ZEAMMB73_Zm00001d034790 (40S ribosomal protein S4) in Zea mays [A0A1D6LBD6]

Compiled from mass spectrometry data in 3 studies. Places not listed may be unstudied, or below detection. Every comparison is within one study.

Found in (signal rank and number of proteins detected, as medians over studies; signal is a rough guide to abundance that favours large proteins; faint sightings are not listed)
* leaf (Zea mays with Bipolaris maydis)  rank 330 of 680 (1 study)
* leaf  rank 770 of 1700 (1 study)

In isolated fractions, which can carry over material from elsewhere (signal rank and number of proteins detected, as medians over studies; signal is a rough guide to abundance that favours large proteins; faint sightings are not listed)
* leaf, depleted of abundant proteins  rank 170 of 2100 (1 study)

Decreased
* water stress vs well-watered — leaves of drought-sensitive popcorn inbred line L61 (Zea mays var. everta) — 5.7x (n=3)